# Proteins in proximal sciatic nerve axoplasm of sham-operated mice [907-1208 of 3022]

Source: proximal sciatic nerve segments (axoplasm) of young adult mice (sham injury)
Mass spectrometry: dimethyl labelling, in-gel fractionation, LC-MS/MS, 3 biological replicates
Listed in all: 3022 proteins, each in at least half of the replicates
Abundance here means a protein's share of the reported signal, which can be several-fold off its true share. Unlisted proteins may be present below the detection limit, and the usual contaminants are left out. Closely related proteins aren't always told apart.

{"Gene name": "Gbe1", "Accession": "Q9D6Y9", "Share (ppm)": 100}
{"Gene name": "Cd34", "Accession": "Q64314", "Share (ppm)": 100}
{"Gene name": "Eif3i", "Accession": "Q9QZD9", "Share (ppm)": 100}
{"Gene name": "Bag6", "Accession": "Q9Z1R2", "Share (ppm)": 100}
{"Gene name": "Pepd", "Accession": "Q11136", "Share (ppm)": 100}
{"Gene name": "Psph", "Accession": "Q99LS3", "Share (ppm)": 100}
{"Gene name": "Rtcb", "Accession": "Q99LF4", "Share (ppm)": 100}
{"Gene name": "Fabp3", "Accession": "P11404", "Share (ppm)": 100}
{"Gene name": "ENSMUSP00000084661", "Accession": "ENSMUSP00000084661", "Share (ppm)": 100}
{"Gene name": "Pspc1", "Accession": "Q8R326", "Share (ppm)": 100}
{"Gene name": "Chil3", "Accession": "O35744", "Share (ppm)": 100}
{"Gene name": "Ruvbl1", "Accession": "P60122", "Share (ppm)": 100}
{"Gene name": "Dtd1", "Accession": "Q9DD18", "Share (ppm)": 100}
{"Gene name": "Ubxn1", "Accession": "Q922Y1", "Share (ppm)": 100}
{"Gene name": "Tpd52", "Accession": "Q62393", "Share (ppm)": 100}
{"Gene name": "Phyhipl", "Accession": "Q8BGT8", "Share (ppm)": 100}
{"Gene name": "Ssb", "Accession": "P32067", "Share (ppm)": 100}
{"Gene name": "ENSMUSP00000101999", "Accession": "ENSMUSP00000101999", "Share (ppm)": 100}
{"Gene name": "Vbp1", "Accession": "P61759", "Share (ppm)": 100}
{"Gene name": "S100a8", "Accession": "P27005", "Share (ppm)": 99}
{"Gene name": "QNG1", "Accession": "G3X8U3", "Share (ppm)": 99}
{"Gene name": "Ctnnal1", "Accession": "O88327", "Share (ppm)": 99}
{"Gene name": "RtcA", "Accession": "Q9D7H3", "Share (ppm)": 99}
{"Gene name": "Akr7a2", "Accession": "Q8CG76", "Share (ppm)": 99}
{"Gene name": "Kpna3", "Accession": "O35344", "Share (ppm)": 98}
{"Gene name": "Eif4a3", "Accession": "Q91VC3", "Share (ppm)": 98}
{"Gene name": "Ddx1", "Accession": "Q91VR5", "Share (ppm)": 98}
{"Gene name": "Smc1a", "Accession": "Q9CU62", "Share (ppm)": 98}
{"Gene name": "Ctbp1", "Accession": "O88712", "Share (ppm)": 98}
{"Gene name": "Dnajb1", "Accession": "Q9QYJ3", "Share (ppm)": 97}
{"Gene name": "Cd81", "Accession": "P35762", "Share (ppm)": 97}
{"Gene name": "ENSMUSP00000142282", "Accession": "ENSMUSP00000142282", "Share (ppm)": 97}
{"Gene name": "Kank4", "Accession": "Q6P9J5", "Share (ppm)": 97}
{"Gene name": "Tns3", "Accession": "Q5SSZ5", "Share (ppm)": 97}
{"Gene name": "Wdr13", "Accession": "Q91V09", "Share (ppm)": 97}
{"Gene name": "Bcas1", "Accession": "Q80YN3", "Share (ppm)": 97}
{"Gene name": "Syncrip", "Accession": "Q7TMK9", "Share (ppm)": 97}
{"Gene name": "Hgs", "Accession": "Q99LI8", "Share (ppm)": 97}
{"Gene name": "Psmd14", "Accession": "O35593", "Share (ppm)": 97}
{"Gene name": "Eif4e", "Accession": "P63073", "Share (ppm)": 96}
{"Gene name": "Aamdc", "Accession": "Q8R0P4", "Share (ppm)": 96}
{"Gene name": "Rabggta", "Accession": "Q9JHK4", "Share (ppm)": 96}
{"Gene name": "Cryz", "Accession": "P47199", "Share (ppm)": 96}
{"Gene name": "Trnt1", "Accession": "Q8K1J6", "Share (ppm)": 96}
{"Gene name": "Nebl", "Accession": "Q9DC07", "Share (ppm)": 96}
{"Gene name": "Tnpo1", "Accession": "Q8BFY9", "Share (ppm)": 95}
{"Gene name": "Eprs1", "Accession": "Q8CGC7", "Share (ppm)": 95}
{"Gene name": "Oplah", "Accession": "Q8K010", "Share (ppm)": 95}
{"Gene name": "Sema7a", "Accession": "Q9QUR8", "Share (ppm)": 95}
{"Gene name": "Drg2", "Accession": "Q9QXB9", "Share (ppm)": 95}
{"Gene name": "Cyb5a", "Accession": "P56395", "Share (ppm)": 95}
{"Gene name": "Rac1/Rac3", "Accession": "P63001", "Share (ppm)": 94}
{"Gene name": "Pip4k2a", "Accession": "O70172", "Share (ppm)": 94}
{"Gene name": "Prelp", "Accession": "Q9JK53", "Share (ppm)": 94}
{"Gene name": "ENSMUSP00000081324", "Accession": "ENSMUSP00000081324", "Share (ppm)": 94}
{"Gene name": "Chmp4b", "Accession": "Q9D8B3", "Share (ppm)": 94}
{"Gene name": "Cyb5r3", "Accession": "Q9DCN2", "Share (ppm)": 93}
{"Gene name": "Rad23b", "Accession": "P54728", "Share (ppm)": 93}
{"Gene name": "Ubqln2", "Accession": "Q9QZM0", "Share (ppm)": 93}
{"Gene name": "Iah1", "Accession": "Q9DB29", "Share (ppm)": 93}
{"Gene name": "Nrdc", "Accession": "Q8BHG1", "Share (ppm)": 92}
{"Gene name": "Postn", "Accession": "Q62009", "Share (ppm)": 92}
{"Gene name": "ENSMUSP00000107513", "Accession": "ENSMUSP00000107513", "Share (ppm)": 92}
{"Gene name": "Pdap1", "Accession": "Q3UHX2", "Share (ppm)": 92}
{"Gene name": "Nagk", "Accession": "Q9QZ08", "Share (ppm)": 91}
{"Gene name": "Aldh1a7", "Accession": "O35945", "Share (ppm)": 91}
{"Gene name": "Csnk2a1", "Accession": "Q60737", "Share (ppm)": 90}
{"Gene name": "Snrpb/Snrpn", "Accession": "P27048", "Share (ppm)": 90}
{"Gene name": "Gnpda1", "Accession": "O88958", "Share (ppm)": 90}
{"Gene name": "Wdr44", "Accession": "Q6NVE8", "Share (ppm)": 90}
{"Gene name": "Capzb", "Accession": "P47757", "Share (ppm)": 90}
{"Gene name": "Camk2d", "Accession": "Q6PHZ2", "Share (ppm)": 90}
{"Gene name": "Atg3", "Accession": "Q9CPX6", "Share (ppm)": 89}
{"Gene name": "Hexb", "Accession": "P20060", "Share (ppm)": 89}
{"Gene name": "Nudt12", "Accession": "Q9DCN1", "Share (ppm)": 89}
{"Gene name": "Nqo1", "Accession": "Q64669", "Share (ppm)": 89}
{"Gene name": "Lrrc47", "Accession": "Q505F5", "Share (ppm)": 89}
{"Gene name": "Gspt1", "Accession": "Q8R050", "Share (ppm)": 88}
{"Gene name": "Flnc", "Accession": "Q8VHX6", "Share (ppm)": 88}
{"Gene name": "Samhd1", "Accession": "Q60710", "Share (ppm)": 88}
{"Gene name": "Dnajb4", "Accession": "Q9D832", "Share (ppm)": 88}
{"Gene name": "Tsnax", "Accession": "Q9QZE7", "Share (ppm)": 88}
{"Gene name": "Rpl22", "Accession": "P67984", "Share (ppm)": 88}
{"Gene name": "Pxn", "Accession": "Q8VI36", "Share (ppm)": 88}
{"Gene name": "Mapre3", "Accession": "Q6PER3", "Share (ppm)": 88}
{"Gene name": "Rab8b", "Accession": "P61028", "Share (ppm)": 87}
{"Gene name": "Fnbp1", "Accession": "Q80TY0", "Share (ppm)": 87}
{"Gene name": "Hook3", "Accession": "Q8BUK6", "Share (ppm)": 87}
{"Gene name": "Acyp2", "Accession": "P56375", "Share (ppm)": 87}
{"Gene name": "Atp1b3", "Accession": "P97370", "Share (ppm)": 87}
{"Gene name": "Snrpd1", "Accession": "P62315", "Share (ppm)": 87}
{"Gene name": "Mdp1", "Accession": "Q9D967", "Share (ppm)": 87}
{"Gene name": "Pgam2", "Accession": "O70250", "Share (ppm)": 87}
{"Gene name": "Gmppb", "Accession": "Q8BTZ7", "Share (ppm)": 87}
{"Gene name": "Arl8a", "Accession": "Q8VEH3", "Share (ppm)": 86}
{"Gene name": "Elavl1", "Accession": "P70372", "Share (ppm)": 86}
{"Gene name": "ENSMUSP00000132615", "Accession": "ENSMUSP00000132615", "Share (ppm)": 86}
{"Gene name": "Cul2", "Accession": "Q9D4H8", "Share (ppm)": 86}
{"Gene name": "Aldh1a3", "Accession": "Q9JHW9", "Share (ppm)": 85}
{"Gene name": "Dclk1", "Accession": "Q9JLM8", "Share (ppm)": 85}
{"Gene name": "Scrn3", "Accession": "Q3TMH2", "Share (ppm)": 85}
{"Gene name": "Cd2ap", "Accession": "Q9JLQ0", "Share (ppm)": 85}
{"Gene name": "Dnajc8", "Accession": "Q6NZB0", "Share (ppm)": 85}
{"Gene name": "Ppm1a", "Accession": "P49443", "Share (ppm)": 85}
{"Gene name": "Rpl27", "Accession": "P61358", "Share (ppm)": 84}
{"Gene name": "Tmod1", "Accession": "P49813", "Share (ppm)": 84}
{"Gene name": "Lypla1", "Accession": "P97823", "Share (ppm)": 84}
{"Gene name": "Ubap2l", "Accession": "Q80X50", "Share (ppm)": 84}
{"Gene name": "ENSMUSP00000076521", "Accession": "ENSMUSP00000076521", "Share (ppm)": 84}
{"Gene name": "Nae1", "Accession": "Q8VBW6", "Share (ppm)": 84}
{"Gene name": "G3bp1", "Accession": "P97855", "Share (ppm)": 84}
{"Gene name": "Arhgdib", "Accession": "Q61599", "Share (ppm)": 83}
{"Gene name": "Magoh", "Accession": "P61327", "Share (ppm)": 83}
{"Gene name": "Prkaca", "Accession": "P05132", "Share (ppm)": 83}
{"Gene name": "Itpa", "Accession": "Q9D892", "Share (ppm)": 83}
{"Gene name": "Mri1", "Accession": "Q9CQT1", "Share (ppm)": 83}
{"Gene name": "Snca", "Accession": "O55042", "Share (ppm)": 83}
{"Gene name": "Ap2s1", "Accession": "P62743", "Share (ppm)": 83}
{"Gene name": "ENSMUSP00000110288", "Accession": "ENSMUSP00000110288", "Share (ppm)": 83}
{"Gene name": "Ppp6r3", "Accession": "Q922D4", "Share (ppm)": 82}
{"Gene name": "ENSMUSP00000131458", "Accession": "ENSMUSP00000131458", "Share (ppm)": 82}
{"Gene name": "Rab10", "Accession": "P61027", "Share (ppm)": 82}
{"Gene name": "Sh3bgrl", "Accession": "Q9JJU8", "Share (ppm)": 82}
{"Gene name": "Czib", "Accession": "Q8BHG2", "Share (ppm)": 81}
{"Gene name": "Cpne1", "Accession": "Q8C166", "Share (ppm)": 81}
{"Gene name": "Serbp1", "Accession": "Q9CY58", "Share (ppm)": 81}
{"Gene name": "Gnb1", "Accession": "P62874", "Share (ppm)": 81}
{"Gene name": "Ttl", "Accession": "P38585", "Share (ppm)": 81}
{"Gene name": "Arpc5l", "Accession": "Q9D898", "Share (ppm)": 81}
{"Gene name": "Crkl", "Accession": "P47941", "Share (ppm)": 81}
{"Gene name": "Ppme1", "Accession": "Q8BVQ5", "Share (ppm)": 81}
{"Gene name": "ENSMUSP00000024031", "Accession": "ENSMUSP00000024031", "Share (ppm)": 80}
{"Gene name": "Actr1b", "Accession": "Q8R5C5", "Share (ppm)": 80}
{"Gene name": "Thbs4", "Accession": "Q9Z1T2", "Share (ppm)": 80}
{"Gene name": "Ptms", "Accession": "Q9D0J8", "Share (ppm)": 80}
{"Gene name": "Tcea1", "Accession": "P10711", "Share (ppm)": 80}
{"Gene name": "Dhrs1", "Accession": "Q99L04", "Share (ppm)": 80}
{"Gene name": "Nt5e", "Accession": "Q61503", "Share (ppm)": 80}
{"Gene name": "Stxbp1", "Accession": "O08599", "Share (ppm)": 80}
{"Gene name": "Naa25", "Accession": "Q8BWZ3", "Share (ppm)": 80}
{"Gene name": "Xpo7", "Accession": "Q9EPK7", "Share (ppm)": 80}
{"Gene name": "Swap70", "Accession": "Q6A028", "Share (ppm)": 79}
{"Gene name": "Acss2", "Accession": "Q9QXG4", "Share (ppm)": 79}
{"Gene name": "Septin6", "Accession": "Q9R1T4", "Share (ppm)": 78}
{"Gene name": "Rpl9", "Accession": "P51410", "Share (ppm)": 78}
{"Gene name": "Dynll1", "Accession": "P63168", "Share (ppm)": 78}
{"Gene name": "Atp6v1d", "Accession": "P57746", "Share (ppm)": 78}
{"Gene name": "Echdc1", "Accession": "Q9D9V3", "Share (ppm)": 78}
{"Gene name": "Sarnp", "Accession": "Q9D1J3", "Share (ppm)": 78}
{"Gene name": "Lcn2", "Accession": "P11672", "Share (ppm)": 77}
{"Gene name": "Diras2", "Accession": "Q5PR73", "Share (ppm)": 77}
{"Gene name": "Gna11", "Accession": "P21278", "Share (ppm)": 77}
{"Gene name": "Thy1", "Accession": "P01831", "Share (ppm)": 77}
{"Gene name": "Gss", "Accession": "P51855", "Share (ppm)": 77}
{"Gene name": "Ube2d3", "Accession": "P61079", "Share (ppm)": 77}
{"Gene name": "ENSMUSP00000112424", "Accession": "ENSMUSP00000112424", "Share (ppm)": 77}
{"Gene name": "Lsm2", "Accession": "O35900", "Share (ppm)": 77}
{"Gene name": "Rab35", "Accession": "Q6PHN9", "Share (ppm)": 77}
{"Gene name": "Fhl2", "Accession": "O70433", "Share (ppm)": 77}
{"Gene name": "Erp44", "Accession": "Q9D1Q6", "Share (ppm)": 76}
{"Gene name": "Fn3krp", "Accession": "Q8K274", "Share (ppm)": 76}
{"Gene name": "Rab3a", "Accession": "P63011", "Share (ppm)": 76}
{"Gene name": "Map1s", "Accession": "Q8C052", "Share (ppm)": 75}
{"Gene name": "Gpx4", "Accession": "O70325", "Share (ppm)": 75}
{"Gene name": "Rab2a", "Accession": "P53994", "Share (ppm)": 75}
{"Gene name": "Fus", "Accession": "P56959", "Share (ppm)": 75}
{"Gene name": "ENSMUSP00000073695", "Accession": "ENSMUSP00000073695", "Share (ppm)": 75}
{"Gene name": "Nudcd3", "Accession": "Q8R1N4", "Share (ppm)": 75}
{"Gene name": "ENSMUSP00000104825", "Accession": "ENSMUSP00000104825", "Share (ppm)": 75}
{"Gene name": "Raly", "Accession": "Q64012", "Share (ppm)": 75}
{"Gene name": "Eif3g", "Accession": "Q9Z1D1", "Share (ppm)": 75}
{"Gene name": "Lmnb2", "Accession": "P21619", "Share (ppm)": 75}
{"Gene name": "Hexa", "Accession": "P29416", "Share (ppm)": 75}
{"Gene name": "Vars1", "Accession": "Q9Z1Q9", "Share (ppm)": 74}
{"Gene name": "Edf1", "Accession": "Q9JMG1", "Share (ppm)": 74}
{"Gene name": "Qars1", "Accession": "Q8BML9", "Share (ppm)": 74}
{"Gene name": "Map2k4", "Accession": "P47809", "Share (ppm)": 74}
{"Gene name": "ENSMUSP00000006027", "Accession": "ENSMUSP00000006027", "Share (ppm)": 74}
{"Gene name": "Map7d2", "Accession": "A2AG50", "Share (ppm)": 74}
{"Gene name": "Sec13", "Accession": "Q9D1M0", "Share (ppm)": 74}
{"Gene name": "Hspa2", "Accession": "P17156", "Share (ppm)": 74}
{"Gene name": "Eif3m", "Accession": "Q99JX4", "Share (ppm)": 74}
{"Gene name": "S100a4", "Accession": "P07091", "Share (ppm)": 74}
{"Gene name": "Copg1", "Accession": "Q9QZE5", "Share (ppm)": 73}
{"Gene name": "Fh", "Accession": "P97807", "Share (ppm)": 73}
{"Gene name": "Tbca", "Accession": "P48428", "Share (ppm)": 73}
{"Gene name": "Gltp", "Accession": "Q9JL62", "Share (ppm)": 73}
{"Gene name": "Dusp3", "Accession": "Q9D7X3", "Share (ppm)": 73}
{"Gene name": "ENSMUSP00000132838", "Accession": "ENSMUSP00000132838", "Share (ppm)": 72}
{"Gene name": "Vps26a", "Accession": "P40336", "Share (ppm)": 72}
{"Gene name": "C8a", "Accession": "Q8K182", "Share (ppm)": 72}
{"Gene name": "ENSMUSP00000140875", "Accession": "ENSMUSP00000140875", "Share (ppm)": 72}
{"Gene name": "Rtkn", "Accession": "Q8C6B2", "Share (ppm)": 72}
{"Gene name": "Rala", "Accession": "P63321", "Share (ppm)": 72}
{"Gene name": "Eif1", "Accession": "P48024", "Share (ppm)": 72}
{"Gene name": "Dynlt3", "Accession": "P56387", "Share (ppm)": 71}
{"Gene name": "Comt", "Accession": "O88587", "Share (ppm)": 71}
{"Gene name": "Prpf19", "Accession": "Q99KP6", "Share (ppm)": 71}
{"Gene name": "Npepl1", "Accession": "Q6NSR8", "Share (ppm)": 71}
{"Gene name": "Ubfd1", "Accession": "Q78JW9", "Share (ppm)": 71}
{"Gene name": "Ublcp1", "Accession": "Q8BGR9", "Share (ppm)": 71}
{"Gene name": "Metap2", "Accession": "O08663", "Share (ppm)": 70}
{"Gene name": "Prkag1", "Accession": "O54950", "Share (ppm)": 70}
{"Gene name": "Srm", "Accession": "Q64674", "Share (ppm)": 70}
{"Gene name": "Arf5", "Accession": "P84084", "Share (ppm)": 70}
{"Gene name": "Phpt1", "Accession": "Q9DAK9", "Share (ppm)": 70}
{"Gene name": "Pip4k2c", "Accession": "Q91XU3", "Share (ppm)": 70}
{"Gene name": "Decr1", "Accession": "Q9CQ62", "Share (ppm)": 70}
{"Gene name": "Uchl3/Uchl4", "Accession": "Q9JKB1", "Share (ppm)": 70}
{"Gene name": "Eps15", "Accession": "P42567", "Share (ppm)": 70}
{"Gene name": "Ppp1ca", "Accession": "P62137", "Share (ppm)": 69}
{"Gene name": "Rps20", "Accession": "P60867", "Share (ppm)": 69}
{"Gene name": "Rars1", "Accession": "Q9D0I9", "Share (ppm)": 69}
{"Gene name": "ENSMUSP00000130145", "Accession": "ENSMUSP00000130145", "Share (ppm)": 69}
{"Gene name": "Prxl2b", "Accession": "Q9DB60", "Share (ppm)": 69}
{"Gene name": "Dmxl2", "Accession": "Q8BPN8", "Share (ppm)": 69}
{"Gene name": "Nhlrc2", "Accession": "Q8BZW8", "Share (ppm)": 69}
{"Gene name": "Rbbp9", "Accession": "O88851", "Share (ppm)": 69}
{"Gene name": "Csk", "Accession": "P41241", "Share (ppm)": 69}
{"Gene name": "Erc1", "Accession": "Q99MI1", "Share (ppm)": 69}
{"Gene name": "Hadh", "Accession": "Q61425", "Share (ppm)": 69}
{"Gene name": "Pmm1", "Accession": "O35621", "Share (ppm)": 69}
{"Gene name": "Irgq", "Accession": "Q8VIM9", "Share (ppm)": 68}
{"Gene name": "Cryl1", "Accession": "Q99KP3", "Share (ppm)": 68}
{"Gene name": "ENSMUSP00000105173", "Accession": "ENSMUSP00000105173", "Share (ppm)": 68}
{"Gene name": "Rps17", "Accession": "P63276", "Share (ppm)": 68}
{"Gene name": "Vps52", "Accession": "Q8C754", "Share (ppm)": 68}
{"Gene name": "Rps4x", "Accession": "P62702", "Share (ppm)": 68}
{"Gene name": "Acat1", "Accession": "Q8QZT1", "Share (ppm)": 68}
{"Gene name": "ENSMUSP00000052912", "Accession": "ENSMUSP00000052912", "Share (ppm)": 68}
{"Gene name": "Hsd17b4", "Accession": "P51660", "Share (ppm)": 67}
{"Gene name": "Akr1b8", "Accession": "P45377", "Share (ppm)": 67}
{"Gene name": "Ppp2ca", "Accession": "P63330", "Share (ppm)": 67}
{"Gene name": "Eif3c", "Accession": "Q8R1B4", "Share (ppm)": 67}
{"Gene name": "Cope", "Accession": "O89079", "Share (ppm)": 67}
{"Gene name": "Eif2s3x", "Accession": "Q9Z0N1", "Share (ppm)": 66}
{"Gene name": "Hnrnph1", "Accession": "O35737", "Share (ppm)": 66}
{"Gene name": "Ube2v2", "Accession": "Q9D2M8", "Share (ppm)": 66}
{"Gene name": "Gda", "Accession": "Q9R111", "Share (ppm)": 66}
{"Gene name": "ENSMUSP00000096712", "Accession": "ENSMUSP00000096712", "Share (ppm)": 66}
{"Gene name": "Vps51", "Accession": "Q3UVL4", "Share (ppm)": 66}
{"Gene name": "ENSMUSP00000036257", "Accession": "ENSMUSP00000036257", "Share (ppm)": 66}
{"Gene name": "Sh3kbp1", "Accession": "Q8R550", "Share (ppm)": 66}
{"Gene name": "ENSMUSP00000025204", "Accession": "ENSMUSP00000025204", "Share (ppm)": 66}
{"Gene name": "S100a11", "Accession": "P50543", "Share (ppm)": 66}
{"Gene name": "ENSMUSP00000029663", "Accession": "ENSMUSP00000029663", "Share (ppm)": 66}
{"Gene name": "Rpl23", "Accession": "P62830", "Share (ppm)": 65}
{"Gene name": "Snrpd2", "Accession": "P62317", "Share (ppm)": 65}
{"Gene name": "Dazap1", "Accession": "Q9JII5", "Share (ppm)": 65}
{"Gene name": "Lactb2", "Accession": "Q99KR3", "Share (ppm)": 65}
{"Gene name": "Rap1b", "Accession": "Q99JI6", "Share (ppm)": 65}
{"Gene name": "Pef1", "Accession": "Q8BFY6", "Share (ppm)": 65}
{"Gene name": "Sf3b3", "Accession": "Q921M3", "Share (ppm)": 65}
{"Gene name": "ENSMUSP00000100206", "Accession": "ENSMUSP00000100206", "Share (ppm)": 65}
{"Gene name": "Pycr3", "Accession": "Q9DCC4", "Share (ppm)": 65}
{"Gene name": "Cc2d1b", "Accession": "Q8BRN9", "Share (ppm)": 65}
{"Gene name": "Ppm1f", "Accession": "Q8CGA0", "Share (ppm)": 65}
{"Gene name": "Rhob", "Accession": "P62746", "Share (ppm)": 65}
{"Gene name": "Mcts1", "Accession": "Q9DB27", "Share (ppm)": 65}
{"Gene name": "ENSMUSP00000033842", "Accession": "ENSMUSP00000033842", "Share (ppm)": 65}
{"Gene name": "Lsm3", "Accession": "P62311", "Share (ppm)": 65}
{"Gene name": "Pgm3", "Accession": "Q9CYR6", "Share (ppm)": 65}
{"Gene name": "F2", "Accession": "P19221", "Share (ppm)": 64}
{"Gene name": "Mgll", "Accession": "O35678", "Share (ppm)": 64}
{"Gene name": "Ckmt2", "Accession": "Q6P8J7", "Share (ppm)": 64}
{"Gene name": "C9", "Accession": "P06683", "Share (ppm)": 64}
{"Gene name": "Diaph2", "Accession": "O70566", "Share (ppm)": 64}
{"Gene name": "Hp", "Accession": "Q61646", "Share (ppm)": 63}
{"Gene name": "Sh3glb1", "Accession": "Q9JK48", "Share (ppm)": 63}
{"Gene name": "Skic8", "Accession": "Q9ERF3", "Share (ppm)": 63}
{"Gene name": "ENSMUSP00000138399", "Accession": "ENSMUSP00000138399", "Share (ppm)": 63}
{"Gene name": "Pdcd6", "Accession": "P12815", "Share (ppm)": 63}
{"Gene name": "Ddx6", "Accession": "P54823", "Share (ppm)": 62}
{"Gene name": "ENSMUSP00000104864", "Accession": "ENSMUSP00000104864", "Share (ppm)": 62}
{"Gene name": "Pdcl3", "Accession": "Q8BVF2", "Share (ppm)": 62}
{"Gene name": "Dnaja4", "Accession": "Q9JMC3", "Share (ppm)": 62}
{"Gene name": "Abhd4", "Accession": "Q8VD66", "Share (ppm)": 62}
{"Gene name": "Cnbp", "Accession": "P53996", "Share (ppm)": 62}
{"Gene name": "Nedd8", "Accession": "P29595", "Share (ppm)": 62}
{"Gene name": "Gnb2", "Accession": "P62880", "Share (ppm)": 62}
{"Gene name": "Mat2b", "Accession": "Q99LB6", "Share (ppm)": 62}
{"Gene name": "Ctnnb1", "Accession": "Q02248", "Share (ppm)": 62}
{"Gene name": "Abr", "Accession": "Q5SSL4", "Share (ppm)": 62}
{"Gene name": "Gart", "Accession": "Q64737", "Share (ppm)": 62}
{"Gene name": "Pex5l", "Accession": "Q8C437", "Share (ppm)": 61}
{"Gene name": "Nit2", "Accession": "Q9JHW2", "Share (ppm)": 61}
{"Gene name": "Pter", "Accession": "Q60866", "Share (ppm)": 61}
{"Gene name": "Ttc38", "Accession": "A3KMP2", "Share (ppm)": 61}
{"Gene name": "Rpl17", "Accession": "Q9CPR4", "Share (ppm)": 61}
{"Gene name": "Syn2", "Accession": "Q64332", "Share (ppm)": 60}
{"Gene name": "ENSMUSP00000044502", "Accession": "ENSMUSP00000044502", "Share (ppm)": 60}
{"Gene name": "Uchl5", "Accession": "Q9WUP7", "Share (ppm)": 60}
{"Gene name": "Chmp3", "Accession": "Q9CQ10", "Share (ppm)": 60}
{"Gene name": "ENSMUSP00000099557", "Accession": "ENSMUSP00000099557", "Share (ppm)": 60}
{"Gene name": "Gatd1", "Accession": "Q8BFQ8", "Share (ppm)": 60}
{"Gene name": "Crocc", "Accession": "Q8CJ40", "Share (ppm)": 60}
{"Gene name": "Ptgfrn", "Accession": "Q9WV91", "Share (ppm)": 60}
{"Gene name": "Ppp1cb", "Accession": "P62141", "Share (ppm)": 60}
{"Gene name": "Abi1", "Accession": "Q8CBW3", "Share (ppm)": 60}
{"Gene name": "Adissp", "Accession": "Q9D1K7", "Share (ppm)": 60}
{"Gene name": "Ubqln1", "Accession": "Q8R317", "Share (ppm)": 60}
{"Gene name": "Nol3", "Accession": "Q9D1X0", "Share (ppm)": 59}